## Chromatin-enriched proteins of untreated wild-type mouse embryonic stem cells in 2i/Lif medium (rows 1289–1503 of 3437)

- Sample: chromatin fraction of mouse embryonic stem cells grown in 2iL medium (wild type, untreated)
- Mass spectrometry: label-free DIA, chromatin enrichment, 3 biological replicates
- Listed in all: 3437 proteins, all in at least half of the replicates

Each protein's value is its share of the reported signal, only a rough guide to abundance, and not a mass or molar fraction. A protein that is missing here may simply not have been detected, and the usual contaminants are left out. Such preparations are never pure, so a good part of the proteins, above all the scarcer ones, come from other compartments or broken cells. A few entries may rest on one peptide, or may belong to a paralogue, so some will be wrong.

1289. Fidgetin-like protein 1 (Fignl1) [Q8BPY9]: 41 ppm, seen in 2 of 3, usual location: nucleus and cytoplasm
1290. Signal-induced proliferation-associated 1-like protein 3 (Sipa1l3) [G3X9J0]: 41 ppm, usual location: apical cell membrane
1291. KAT8 regulatory NSL complex subunit 1 (Kansl1) [Q80TG1]: 40 ppm, usual location: nucleus and chromosome
1292. DNA-directed RNA polymerase III subunit RPC2 (Polr3b) [P59470]: 40 ppm, usual location: nucleus and cytoplasm
1293. H2B.W histone 2 (H2bw2) [Q9DAB5]: 40 ppm
1294. Fanconi anemia group M protein homolog (Fancm) [Q8BGE5]: 40 ppm, usual location: nucleus
1295. Heterogeneous nuclear ribonucleoprotein D-like (Hnrnpdl) [Q9Z130]: 40 ppm, usual location: nucleus and cytoplasm
1296. Plakophilin-2 (Pkp2) [Q9CQ73]: 40 ppm, usual location: nucleus and cell junction
1297. Large subunit GTPase 1 homolog (Lsg1) [Q3UM18]: 40 ppm, usual location: cytoplasm and endoplasmic reticulum
1298. Cyclin-dependent kinase 2 (Cdk2) [P97377]: 40 ppm, usual location: cytoplasm and cytoskeleton
1299. Eukaryotic translation initiation factor 4B (Eif4b) [Q8BGD9]: 40 ppm
1300. WD repeat-containing protein 1 (Wdr1) [O88342]: 40 ppm, usual location: cytoplasm and cytoskeleton
1301. Interferon regulatory factor 2-binding protein 1 (Irf2bp1) [Q8R3Y8]: 40 ppm, usual location: nucleus
1302. Chromodomain-helicase-DNA-binding protein 9 (Chd9) [Q8BYH8]: 40 ppm, usual location: cytoplasm and nucleus
1303. Lysine-specific demethylase 5A (Kdm5a) [Q3UXZ9]: 40 ppm, usual location: nucleus and nucleolus
1304. Discs large MAGUK scaffold protein 4 (Dlg4) [J3QMR8]: 40 ppm
1305. Wee1-like protein kinase (Wee1) [P47810]: 40 ppm, usual location: nucleus
1306. Lysine-specific histone demethylase 1B (Kdm1b) [Q8CIG3]: 40 ppm, usual location: nucleus and chromosome
1307. Cytoskeleton-associated protein 5 (Ckap5) [A2AGT5]: 40 ppm, usual location: cytoplasm and cytoskeleton
1308. Threonine--tRNA ligase, mitochondrial (Tars2) [Q3UQ84]: 40 ppm, usual location: mitochondrion
1309. SCAN domain containing 3 (Zbed5) [B2RPU8]: 40 ppm
1310. Dolichyl-diphosphooligosaccharide--protein glycosyltransferase subunit STT3B (Stt3b) [Q3TDQ1]: 40 ppm, usual location: endoplasmic reticulum
1311. Methyl-CpG-binding domain protein 1 (Mbd1) [Q9Z2E2]: 39 ppm, usual location: nucleus and chromosome
1312. Microspherule protein 1 (Mcrs1) [Q99L90]: 39 ppm, usual location: nucleus and nucleolus
1313. Adenosylhomocysteinase (Ahcy) [P50247]: 39 ppm, usual location: cytoplasm and melanosome
1314. Histone deacetylase complex subunit SAP18 (Sap18) [O55128]: 39 ppm, usual location: nucleus and cytoplasm
1315. Ras GTPase-activating-like protein IQGAP1 (Iqgap1) [Q9JKF1]: 39 ppm, usual location: cell membrane and nucleus
1316. Collagen alpha-1(XVIII) chain (Col18a1) [P39061]: 39 ppm, usual location: secreted and extracellular space
1317. CDKN1A interacting zinc finger protein 1 (Ciz1) [A2AN61]: 39 ppm
1318. Forkhead box protein R1 (Foxr1) [Q3UTB7]: 39 ppm, usual location: nucleus and cytoplasm
1319. Serine/threonine-protein kinase MARK2 (Mark2) [Q05512]: 39 ppm, usual location: cell membrane and lateral cell membrane
1320. U4/U6.U5 small nuclear ribonucleoprotein 27 kDa protein (Snrnp27) [Q8K194]: 39 ppm, usual location: nucleus
1321. YEATS domain-containing protein 4 (Yeats4) [Q9CR11]: 39 ppm, usual location: nucleus
1322. Cold-inducible RNA-binding protein (Cirbp) [P60824]: 39 ppm, usual location: nucleus and nucleoplasm
1323. Transmembrane protein 33 (Tmem33) [Q9CR67]: 39 ppm, usual location: endoplasmic reticulum and melanosome
1324. General transcription factor II-I (Gtf2i) [Q9ESZ8]: 39 ppm, usual location: cytoplasm and nucleus
1325. Pre-mRNA-splicing regulator WTAP (Wtap) [Q9ER69]: 39 ppm, usual location: nucleus and nucleoplasm
1326. 26S proteasome regulatory subunit 7 (Psmc2) [P46471]: 39 ppm, usual location: cytoplasm
1327. Activating signal cointegrator 1 complex subunit 3 (Ascc3) [E9PZJ8]: 39 ppm, usual location: nucleus and cytoplasm
1328. Glypican-4 (Gpc4) [P51655]: 39 ppm, seen in 2 of 3, usual location: cell membrane and secreted
1329. RING-type E3 ubiquitin-protein ligase PPIL2 (Ppil2) [Q9D787]: 39 ppm, usual location: nucleus
1330. Zinc finger protein RFP (Trim27) [Q62158]: 39 ppm, usual location: nucleus and cytoplasm
1331. Growth hormone-regulated TBC protein 1 (Grtp1) [Q9D3N8]: 39 ppm
1332. Centromere protein L (Cenpl) [Q3U3S3]: 39 ppm, usual location: nucleus and chromosome
1333. Zinc finger protein 592 (Znf592) [Q8BHZ4]: 39 ppm, usual location: nucleus
1334. Smoothelin-like protein 2 (Smtnl2) [Q8CI12]: 38 ppm, seen in 2 of 3
1335. Histidine protein methyltransferase 1 homolog (Mettl18) [Q9CZ09]: 38 ppm, seen in 2 of 3, usual location: cytoplasm and cytosol
1336. Mesoderm induction early response protein 1 (Mier1) [Q5UAK0]: 38 ppm, usual location: nucleus
1337. Integrator complex subunit 1 (Ints1) [Q6P4S8]: 38 ppm, usual location: nucleus
1338. Protein disulfide-isomerase A3 (Pdia3) [P27773]: 38 ppm, usual location: endoplasmic reticulum and melanosome
1339. Nuclear factor 1 C-type (Nfic) [P70255]: 38 ppm, usual location: nucleus
1340. Ribosomal oxygenase 1 (Riox1) [Q9JJF3]: 38 ppm, usual location: nucleus and nucleolus
1341. Protein WWC2 (Wwc2) [Q6NXJ0]: 38 ppm, seen in 2 of 3, usual location: cytoplasm and cytosol
1342. Nesprin-2 (Syne2) [Q6ZWQ0]: 38 ppm, usual location: nucleus and sarcoplasmic reticulum membrane
1343. Tripartite motif-containing protein 6 (Trim6) [Q8BGE7]: 38 ppm, usual location: cytoplasm
1344. DnaJ homolog subfamily C member 7 (Dnajc7) [Q9QYI3]: 38 ppm, usual location: cytoplasm and nucleus
1345. Major centromere autoantigen B (Cenpb) [P27790]: 38 ppm, usual location: nucleus and chromosome
1346. Protein max (Max) [P28574]: 38 ppm, usual location: nucleus and cell projection
1347. Ubiquitin carboxyl-terminal hydrolase isozyme L5 (Uchl5) [Q9WUP7]: 38 ppm, usual location: cytoplasm and nucleus
1348. TP53-binding protein 1 (Tp53bp1) [P70399]: 38 ppm, usual location: nucleus and chromosome
1349. Forkhead box P2 (Foxp2) [D3Z2Q6]: 38 ppm
1350. TATA box-binding protein-associated factor RNA polymerase I subunit B (Taf1b) [P97358]: 38 ppm, usual location: nucleus and nucleolus
1351. Kinetochore-associated protein 1 (Kntc1) [Q8C3Y4]: 38 ppm, usual location: cytoplasm and nucleus
1352. Coiled-coil domain-containing protein 77 (Ccdc77) [Q9CZH8]: 38 ppm
1353. General transcription factor IIH subunit 4 (Gtf2h4) [O70422]: 38 ppm, usual location: nucleus
1354. SAFB-like transcription modulator (Sltm) [Q8CH25]: 38 ppm, usual location: nucleus
1355. ADP-ribosylation factor-like protein 6-interacting protein 6 (Arl6ip6) [Q8BH07]: 37 ppm, usual location: nucleus
1356. Anaphase-promoting complex subunit 7 (Anapc7) [Q9WVM3]: 37 ppm, usual location: cytoplasm and cytoskeleton
1357. Histone-lysine N-methyltransferase SETD2 (Setd2) [E9Q5F9]: 37 ppm, usual location: nucleus and chromosome
1358. Actin-related protein 6 (Actr6) [Q9D864]: 37 ppm, usual location: cytoplasm and cytoskeleton
1359. Pyruvate dehydrogenase E1 component subunit beta, mitochondrial (Pdhb) [Q9D051]: 37 ppm, usual location: mitochondrion
1360. E3 ubiquitin-protein ligase NEDD4 (Nedd4) [P46935]: 37 ppm, usual location: cytoplasm and nucleus
1361. Staphylococcal nuclease domain-containing protein 1 (Snd1) [Q78PY7]: 37 ppm, usual location: cytoplasm and nucleus
1362. Transcription initiation factor TFIID subunit 6 (Taf6) [Q62311]: 37 ppm, usual location: nucleus
1363. Gamma-enolase (Eno2) [P17183]: 37 ppm, usual location: cytoplasm and cell membrane
1364. G-protein coupled receptor 179 (Gpr179) [E9PY61]: 37 ppm, usual location: cell membrane and postsynaptic cell membrane
1365. Dolichyl-diphosphooligosaccharide--protein glycosyltransferase subunit 1 (Rpn1) [Q91YQ5]: 37 ppm, usual location: endoplasmic reticulum
1366. Eukaryotic initiation factor 4A-II (Eif4a2) [P10630]: 37 ppm
1367. Pre-mRNA-splicing factor RBM22 (Rbm22) [Q8BHS3]: 37 ppm, usual location: nucleus and cytoplasm
1368. Chloride intracellular channel protein 1 (Clic1) [Q9Z1Q5]: 37 ppm, usual location: nucleus and cytoplasm
1369. Glucosylceramide transporter ABCA12 (Abca12) [E9Q876]: 37 ppm, usual location: cytoplasmic vesicle and secretory vesicle membrane
1370. Inhibitor of growth protein 5 (Ing5) [Q9D8Y8]: 37 ppm, usual location: nucleus and chromosome
1371. Prolyl endopeptidase FAP (Fap) [P97321]: 37 ppm, usual location: cell surface and cell membrane
1372. Gem-associated protein 5 (Gemin5) [Q8BX17]: 37 ppm, usual location: nucleus and nucleoplasm
1373. Heat shock 70 kDa protein 14 (Hspa14) [Q99M31]: 37 ppm, usual location: cytoplasm and cytosol
1374. Lysine-specific demethylase 6A (Kdm6a) [O70546]: 37 ppm, usual location: nucleus
1375. T-complex protein 1 subunit zeta (Cct6a) [P80317]: 37 ppm, usual location: cytoplasm
1376. Pleckstrin homology domain-containing family G member 3 (Plekhg3) [Q4VAC9]: 36 ppm, usual location: cytoplasm and cytoskeleton
1377. CXXC-type zinc finger protein 5 (Cxxc5) [Q91WA4]: 36 ppm, usual location: nucleus and cytoplasm
1378. Transcriptional enhancer factor TEF-1 (Tead1) [P30051]: 36 ppm, usual location: nucleus
1379. E1A-binding protein p400 (Ep400) [Q8CHI8]: 36 ppm, usual location: nucleus
1380. Cathepsin D (Ctsd) [P18242]: 36 ppm, usual location: lysosome and melanosome
1381. Transcription elongation factor A protein 3 (Tcea3) [P23881]: 36 ppm, usual location: nucleus
1382. SAP30-binding protein (Sap30bp) [Q02614]: 36 ppm, usual location: nucleus
1383. Double-strand break repair protein MRE11 (Mre11) [Q61216]: 36 ppm, usual location: nucleus and chromosome
1384. PAX3- and PAX7-binding protein 1 (Paxbp1) [P58501]: 36 ppm, usual location: nucleus
1385. SIN3-HDAC complex-associated factor (Sinhcaf) [Q8C8M1]: 36 ppm, usual location: nucleus
1386. Fructose-bisphosphate aldolase A (Aldoa) [P05064]: 36 ppm, usual location: cytoplasm and myofibril
1387. Bromodomain-containing protein 8 (Brd8) [Q8R3B7]: 36 ppm, usual location: nucleus
1388. Thymidylate kinase (Dtymk) [P97930]: 36 ppm
1389. Aspartate--tRNA ligase, cytoplasmic (Dars1) [Q922B2]: 36 ppm, usual location: cytoplasm
1390. Serine-threonine kinase receptor-associated protein (Strap) [Q9Z1Z2]: 36 ppm, usual location: cytoplasm and nucleus
1391. Predicted gene 17067 (Gm17067) [E9Q6S4]: 36 ppm
1392. Pre-mRNA-splicing factor CWC25 homolog (Cwc25) [Q9DBF7]: 36 ppm, usual location: nucleus
1393. PR domain zinc finger protein 10 (Prdm10) [Q3UTQ7]: 36 ppm, usual location: nucleus
1394. Fibrosin-like 1 (Fbrsl1) [A0A571BFB2]: 36 ppm
1395. Annexin A5 (Anxa5) [P48036]: 36 ppm
1396. Polycomb group RING finger protein 6 (Pcgf6) [Q99NA9]: 36 ppm, usual location: nucleus
1397. DNA-directed RNA polymerase III subunit RPC4 (Polr3d) [Q91WD1]: 36 ppm, usual location: nucleus
1398. UAP56-interacting factor (Fyttd1) [Q91Z49]: 36 ppm, usual location: nucleus and nucleoplasm
1399. Rearranged L-myc fusion sequence (Rlf) [A2A7F4]: 36 ppm
1400. 26S proteasome regulatory subunit 6B (Psmc4) [P54775]: 36 ppm, usual location: cytoplasm and nucleus
1401. Paraneoplastic antigen-like protein 5 (Pnma5) [Q5DTT8]: 36 ppm, usual location: nucleus
1402. Peptidyl-prolyl cis-trans isomerase-like 1 (Ppil1) [Q9D0W5]: 36 ppm, usual location: nucleus
1403. Preferentially expressed antigen in melanoma-like protein 7 (Pramel7) [Q810Y8]: 36 ppm
1404. Lysine-specific demethylase PHF2 (Phf2) [Q9WTU0]: 35 ppm, usual location: nucleus and nucleolus
1405. Kinesin-like protein KIF18B (Kif18b) [Q6PFD6]: 35 ppm, usual location: nucleus and cytoplasm
1406. Medium-chain specific acyl-CoA dehydrogenase, mitochondrial (Acadm) [P45952]: 35 ppm, usual location: mitochondrion
1407. PWWP domain-containing protein 2A (Pwwp2a) [Q69Z61]: 35 ppm, usual location: nucleus
1408. Protein Shroom3 (Shroom3) [Q9QXN0]: 35 ppm, usual location: cell junction and adherens junction
1409. Retroelement silencing factor 1 (Resf1) [Q5DTW7]: 35 ppm, usual location: nucleus
1410. Exportin-2 (Cse1l) [Q9ERK4]: 35 ppm, usual location: cytoplasm and nucleus
1411. Zinc finger CCCH-type antiviral protein 1 (Zc3hav1) [Q3UPF5]: 35 ppm, usual location: cytoplasm and nucleus
1412. PIN2/TERF1-interacting telomerase inhibitor 1 (Pinx1) [Q9CZX5]: 35 ppm, usual location: nucleus and nucleolus
1413. Plakophilin-4 (Pkp4) [Q68FH0]: 35 ppm, usual location: cell junction and desmosome
1414. Prohibitin-2 (Phb2) [O35129]: 35 ppm, usual location: mitochondrion and cytoplasm
1415. Integrator complex subunit 6 (Ints6) [Q6PCM2]: 35 ppm, usual location: nucleus and chromosome
1416. Zinc finger CCHC domain-containing protein 7 (Zcchc7) [B1AX39]: 35 ppm, usual location: nucleus and nucleolus
1417. Partitioning defective 3 homolog (Pard3) [Q99NH2]: 35 ppm, usual location: cytoplasm and endomembrane system
1418. Uncharacterized protein C11orf98 homolog (Q9D937): 35 ppm
1419. YLP motif-containing protein 1 (Ylpm1) [Q9R0I7]: 35 ppm, usual location: nucleus
1420. Protein transport protein Sec61 subunit alpha isoform 1 (Sec61a1) [P61620]: 35 ppm, usual location: endoplasmic reticulum
1421. Zinc finger protein 771 (Znf771) [Q8BJ90]: 35 ppm, usual location: nucleus
1422. Zinc finger protein 428 (Znf428) [Q8C1M2]: 35 ppm
1423. Nuclear transcription factor Y subunit beta (Nfyb) [P63139]: 35 ppm, usual location: nucleus
1424. Zinc finger protein 518A (Znf518a) [B2RRF6]: 35 ppm, usual location: nucleus
1425. Nuclear transcription factor Y subunit alpha (Nfya) [P23708]: 35 ppm, usual location: nucleus
1426. T-complex protein 1 subunit delta (Cct4) [P80315]: 35 ppm, usual location: cytoplasm and melanosome
1427. HIRA-interacting protein 3 (Hirip3) [Q8BLH7]: 35 ppm, usual location: nucleus
1428. Reticulocalbin-1 (Rcn1) [Q05186]: 35 ppm, usual location: endoplasmic reticulum
1429. Bromodomain-containing protein 3 (Brd3) [Q8K2F0]: 35 ppm, usual location: nucleus and chromosome
1430. Holliday junction recognition protein (Hjurp) [Q6PG16]: 35 ppm, usual location: nucleus and nucleolus
1431. E3 ubiquitin-protein ligase TRIM33 (Trim33) [Q99PP7]: 35 ppm, usual location: nucleus
1432. Flt3-interacting zinc finger protein 1 (Fiz1) [Q9WTJ4]: 35 ppm, usual location: cytoplasm and nucleus
1433. Tyrosine-protein kinase Yes (Yes1) [Q04736]: 35 ppm, usual location: cell membrane and cytoplasm
1434. RecQ-like DNA helicase BLM (Blm) [O88700]: 35 ppm, usual location: nucleus
1435. Ubiquitin-protein ligase E3A (Ube3a) [O08759]: 35 ppm, seen in 2 of 3, usual location: cytoplasm and nucleus
1436. Solute carrier family 25 member 3 (Slc25a3) [Q8VEM8]: 34 ppm, usual location: mitochondrion
1437. 26S proteasome non-ATPase regulatory subunit 2 (Psmd2) [Q8VDM4]: 34 ppm
1438. Heat shock protein 75 kDa, mitochondrial (Trap1) [Q9CQN1]: 34 ppm, usual location: mitochondrion
1439. Constitutive coactivator of PPAR-gamma-like protein 1 (FAM120A) [Q6A0A9]: 34 ppm, usual location: cytoplasm and cell membrane
1440. Casein kinase I isoform epsilon (Csnk1e) [Q9JMK2]: 34 ppm, usual location: cytoplasm and nucleus
1441. Ras-related protein Rab-5A (Rab5a) [Q9CQD1]: 34 ppm, usual location: cell membrane and early endosome membrane
1442. Vesicle-associated membrane protein-associated protein A (Vapa) [Q9WV55]: 34 ppm, usual location: endoplasmic reticulum and cell membrane
1443. Supervillin (Svil) [Q8K4L3]: 34 ppm, usual location: cell membrane and cytoplasm
1444. Small ribosomal subunit protein eS21 (Rps21) [Q9CQR2]: 34 ppm, usual location: cytoplasm and cytosol
1445. Ribonucleoprotein PTB-binding 1 (Raver1) [Q9CW46]: 34 ppm, usual location: nucleus and cytoplasm
1446. Large ribosomal subunit protein P2 (Rplp2) [P99027]: 34 ppm
1447. DNA polymerase epsilon catalytic subunit A (Pole) [Q9WVF7]: 34 ppm, usual location: nucleus
1448. Unconventional myosin-Va (Myo5a) [Q99104]: 34 ppm
1449. Heat shock protein beta-8 (Hspb8) [Q9JK92]: 34 ppm, usual location: cytoplasm and nucleus
1450. Guanine nucleotide-binding protein G(I)/G(S)/G(T) subunit beta-2 (Gnb2) [P62880]: 34 ppm, usual location: cytoplasm and perinuclear region
1451. Stalled ribosome sensor GCN1 (Gcn1) [E9PVA8]: 34 ppm, usual location: cytoplasm
1452. G-rich sequence factor 1 (Grsf1) [Q8C5Q4]: 34 ppm, usual location: mitochondrion
1453. Gap junction beta-5 protein (Gjb5) [Q02739]: 34 ppm, usual location: cell membrane and cell junction
1454. Cilia- and flagella-associated protein 54 (Cfap54) [Q8C6S9]: 34 ppm, usual location: cytoplasm and cytoskeleton
1455. Protein TASOR 2 (Tasor2) [Q5DTT3]: 34 ppm
1456. Zinc finger protein 1 (Zfp1) [P08042]: 34 ppm, usual location: nucleus
1457. E3 ubiquitin-protein ligase UBR5 (Ubr5) [Q80TP3]: 34 ppm, usual location: nucleus and cytoplasm
1458. DNA dC->dU-editing enzyme APOBEC-3 (Apobec3) [Q99J72]: 34 ppm, usual location: cytoplasm
1459. Transcriptional enhancer factor TEF-3 (Tead4) [Q62296]: 34 ppm, usual location: nucleus
1460. Glutamate receptor (Grik1) [A0A1B0GSI4]: 33 ppm
1461. Signal recognition particle subunit SRP72 (Srp72) [E9Q740]: 33 ppm
1462. Kelch-like protein 7 (Klhl7) [Q8BUL5]: 33 ppm, usual location: nucleus and cytoplasm
1463. NADH-cytochrome b5 reductase 3 (Cyb5r3) [Q9DCN2]: 33 ppm, seen in 2 of 3, usual location: endoplasmic reticulum and mitochondrion
1464. Peptidylprolyl isomerase domain and WD repeat-containing protein 1 (Ppwd1) [Q8CEC6]: 33 ppm, usual location: nucleus
1465. Valine--tRNA ligase (Vars1) [Q9Z1Q9]: 33 ppm
1466. Nurim (Nrm) [Q8VC65]: 33 ppm, usual location: nucleus
1467. Calponin-3 (Cnn3) [Q9DAW9]: 33 ppm
1468. DNA-directed RNA polymerase I subunit RPA43 (Polr1f) [Q78WZ7]: 33 ppm, usual location: nucleus and nucleolus
1469. Zinc finger protein 319 (Znf319) [Q9ERR8]: 33 ppm, usual location: nucleus
1470. Nuclear receptor subfamily 2 group C member 2 (Nr2c2) [P49117]: 33 ppm, usual location: nucleus
1471. Serine/threonine-protein kinase greatwall (Mastl) [Q8C0P0]: 33 ppm, usual location: cytoplasm and cytoskeleton
1472. Vacuolar protein sorting-associated protein 4A (Vps4a) [Q8VEJ9]: 33 ppm, usual location: late endosome membrane and midbody
1473. UPF0711 protein C18orf21 homolog (Q5XFZ0): 33 ppm
1474. Rho-related GTP-binding protein RhoC (Rhoc/Rhoa) [Q62159]: 33 ppm, usual location: cell membrane and cleavage furrow
1475. RNA polymerase-associated protein LEO1 (Leo1) [Q5XJE5]: 33 ppm, seen in 2 of 3, usual location: nucleus
1476. Centromere protein H (Cenph) [Q9QYM8]: 33 ppm, seen in 2 of 3, usual location: nucleus and chromosome
1477. Leucine-rich PPR motif-containing protein, mitochondrial (Lrpprc) [Q6PB66]: 33 ppm, usual location: mitochondrion and nucleus
1478. Superkiller complex protein 8 (Skic8) [Q9ERF3]: 33 ppm, usual location: nucleus and cytoplasm
1479. SWI/SNF-related matrix-associated actin-dependent regulator of chromatin subfamily A member 1 (Smarca1) [Q6PGB8]: 33 ppm, usual location: nucleus
1480. KAT8 regulatory NSL complex subunit 3 (Kansl3) [A2RSY1]: 33 ppm, usual location: nucleus and mitochondrion
1481. Alpha-actinin-1 (Actn1) [Q7TPR4]: 33 ppm, usual location: cytoplasm and cytoskeleton
1482. Keratin, type I cytoskeletal 19 (Krt19) [P19001]: 33 ppm
1483. Anaphase-promoting complex subunit 5 (Anapc5) [Q8BTZ4]: 33 ppm, usual location: nucleus and cytoplasm
1484. Charged multivesicular body protein 2a (Chmp2a) [Q9DB34]: 33 ppm, usual location: late endosome membrane and cytoplasm
1485. Zinc finger SWIM domain-containing protein 1 (Zswim1) [Q9CWV7]: 33 ppm
1486. Structural maintenance of chromosomes protein 1B (Smc1b) [Q920F6]: 33 ppm, usual location: nucleus and chromosome
1487. Actin-related protein 3 (Actr3) [Q99JY9]: 32 ppm, usual location: cytoplasm and cytoskeleton
1488. Zinc finger protein 609 (Znf609) [Q8BZ47]: 32 ppm, usual location: nucleus
1489. Glycylpeptide N-tetradecanoyltransferase 1 (Nmt1) [O70310]: 32 ppm, usual location: cytoplasm and cytosol
1490. Gamma-adducin (Add3) [Q9QYB5]: 32 ppm, usual location: cytoplasm and cytoskeleton
1491. LLGL scribble cell polarity complex component 2 (Llgl2) [Q3TJ91]: 32 ppm, usual location: cytoplasm
1492. Exportin-5 (Xpo5) [Q924C1]: 32 ppm, usual location: nucleus and cytoplasm
1493. Cytoplasmic dynein 1 heavy chain 1 (Dync1h1) [Q9JHU4]: 32 ppm, usual location: cytoplasm and cytoskeleton
1494. Integrator complex subunit 14 (Ints14) [Q8R3P6]: 32 ppm, usual location: nucleus
1495. Developmentally-regulated GTP-binding protein 1 (Drg1) [P32233]: 32 ppm, usual location: nucleus and cytoplasm
1496. G patch domain-containing protein 11 (Gpatch11) [Q3UFS4]: 32 ppm, usual location: chromosome and centromere
1497. Integrator complex subunit 5 (Ints5) [Q8CHT3]: 32 ppm, usual location: nucleus and cytoplasm
1498. PWWP domain containing 4A (Pwwp4a) [Q52KH6]: 32 ppm
1499. AP-2 complex subunit mu (Ap2m1) [P84091]: 32 ppm, usual location: cell membrane and membrane
1500. Spermidine synthase (Srm) [Q64674]: 32 ppm
1501. Condensin complex subunit 1 (Ncapd2) [Q8K2Z4]: 32 ppm, usual location: nucleus and cytoplasm
1502. Proteasome subunit alpha type-4 (Psma4) [Q9R1P0]: 32 ppm, usual location: cytoplasm and nucleus
1503. Maternal embryonic leucine zipper kinase (Melk) [Q61846]: 32 ppm, usual location: cell membrane